== NUP155 (Nucleoporin 155) in Equus caballus ==

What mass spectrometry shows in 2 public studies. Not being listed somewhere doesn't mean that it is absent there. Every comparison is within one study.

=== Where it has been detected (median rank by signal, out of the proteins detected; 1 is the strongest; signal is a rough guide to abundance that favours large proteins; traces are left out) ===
* deep digital flexor tendon [rank 1100 of 3900 (1 study)]
* common digital extensor tendon [rank 1100 of 3800 (1 study)]
* superficial digital flexor tendon [rank 1200 of 4600 (1 study)]
* myofibroblasts [rank 2100 of 3200 (1 study)]